Conserved oligomeric Golgi complex subunit 4 (COG4) in Arabidopsis thaliana [Q8L838]

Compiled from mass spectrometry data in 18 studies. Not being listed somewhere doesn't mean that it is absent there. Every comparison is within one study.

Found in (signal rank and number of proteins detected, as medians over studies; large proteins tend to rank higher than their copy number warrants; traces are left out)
• cell suspension culture  no. 1600 of 4800 (1 study)
• cultured cells  no. 1800 of 5100 (2 studies, 1600 to 2100)
• root  no. 2800 of 6600 (5 studies, 1900 to 3100)
• seedling  no. 2700 of 5400 (5 studies, 2400 to 4400)
• mature pollen  no. 2300 of 3700 (1 study)
• whole plant  no. 3600 of 7500 (2 studies, 3100 to 4100)
• shoot  no. 3400 of 6100 (2 studies, 3300 to 3400)
• seed  no. 3900 of 7800 (1 study)

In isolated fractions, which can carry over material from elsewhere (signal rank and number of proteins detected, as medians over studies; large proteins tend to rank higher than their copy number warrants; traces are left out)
• seed, polysomes  no. 1600 of 6400 (1 study)

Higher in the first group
• pNHP1 line vs wild type [leaves of 28-day-old Arabidopsis thaliana plants]: 1.6x (n=3)
• pNHP2 line vs wild type [leaves of 28-day-old Arabidopsis thaliana plants]: 1.6x (n=3)

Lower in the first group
• Cvi-0 vs Col-0, imbibed seeds, polysomal fraction [seeds of Arabidopsis thaliana accession Cvi-0 vs seeds of Arabidopsis thaliana accession Col-0]: 2.5x (n=3)